**ynfG – Probable anaerobic dimethyl sulfoxide reductase chain YnfG in Escherichia coli**

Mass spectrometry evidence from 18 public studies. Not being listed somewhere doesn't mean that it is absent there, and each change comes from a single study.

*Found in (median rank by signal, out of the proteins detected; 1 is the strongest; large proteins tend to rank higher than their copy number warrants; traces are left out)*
- cultured cells (Escherichia coli with Eggerthella lenta) — #590 of 1300 (1 study)
- cultured cells — #1100 of 2100 (15 studies, middle half 590 to 1300)
- cultured cells (Escherichia coli with Escherichia phage hildybeyeler) — #1200 of 2400 (1 study)
- biofilm — #1400 of 2400 (1 study)

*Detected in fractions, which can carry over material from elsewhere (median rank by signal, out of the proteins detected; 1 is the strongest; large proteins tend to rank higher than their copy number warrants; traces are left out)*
- cultured cells, Tris/Triton X-100-soluble fraction — #180 of 820 (1 study)

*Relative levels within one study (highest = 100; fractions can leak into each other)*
- fractions of cultured cells: Tris/Triton X-100-soluble fraction 100, Tris/SDS-soluble fraction 35

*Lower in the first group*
- uropathogenic Escherichia coli CFT073 cells grown in MOPS glucose minimal medium; fur deletion vs wild type, anaerobic growth: 13x (n=3)
- uropathogenic Escherichia coli CFT073 cells grown in MOPS glucose minimal medium; aerobic vs anaerobic growth, wild type: 350x (n=3)
- Escherichia coli K-12 MG1655 cells grown in MOPS glucose minimal medium; fur deletion vs wild type, anaerobic growth: 35x (n=3)
- Escherichia coli K-12 MG1655 cells grown in MOPS glucose minimal medium; aerobic vs anaerobic growth, wild type: 440x (n=3)